Mus musculus Mdga2, MAM domain-containing glycosylphosphatidylinositol anchor protein 2

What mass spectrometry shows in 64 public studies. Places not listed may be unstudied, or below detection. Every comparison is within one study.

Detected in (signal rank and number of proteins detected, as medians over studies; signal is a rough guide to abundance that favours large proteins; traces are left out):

primary neurons: #2200 of 9200 (1 study)
thalamus: #2400 of 8800 (1 study)
cerebrospinal fluid: #1200 of 1900 (3 studies, 870 to 1200)
prefrontal cortex: #2500 of 5600 (4 studies, 2300 to 3400)
frontal cortex: #2700 of 5400 (2 studies, 2100 to 3300)
hypothalamus: #3000 of 6300 (5 studies, 2500 to 4200)
cerebral cortex: #3100 of 6900 (6 studies, 2300 to 4700)
striatum: #3000 of 6100 (6 studies, 1600 to 4900)
retina: #3400 of 6700 (4 studies, 2100 to 3800)
hippocampal neurons: #3800 of 8000 (1 study)
brain: #3500 of 6700 (19 studies, middle half 3000 to 4000)
forearm bone: #3400 of 6400 (1 study)
neural retina: #3400 of 6200 (2 studies, 3100 to 3700)
hippocampus: #3600 of 6600 (12 studies, middle half 3000 to 4100)

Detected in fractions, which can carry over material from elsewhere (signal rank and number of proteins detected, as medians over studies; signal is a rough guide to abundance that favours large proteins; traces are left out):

brain, membranes: #840 of 4300 (2 studies, 830 to 860)
cerebral cortex, synaptoneurosomes: #2300 of 8600 (1 study)

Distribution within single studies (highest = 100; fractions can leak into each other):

brain 100, kidney 32, liver 32
tectum 100, septum 95, striatum 88, frontal cortex 74, down to cerebellum 46

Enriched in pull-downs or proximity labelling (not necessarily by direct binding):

anti-IgLON5 antibody-induced IgLON5 cluster proximity labeling vs control IgG labeling, in primary hippocampal neurons from wild-type neonatal mice cultured to DIV12, biotinylated by antibody-guided proximity labeling: 4.6-fold (n=4)

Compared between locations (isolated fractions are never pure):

cerebellum vs frontal cortex, in Mus musculus: 1.6-fold lower (n=8)
dorsal spinal cord vs dorsal root ganglia, in Mus musculus: quantified only in Spinal cord (n=6)
kidney vs brain, in Mus musculus: 3.2-fold lower (n=2)
liver vs brain, in Mus musculus: 3.2-fold lower (n=2)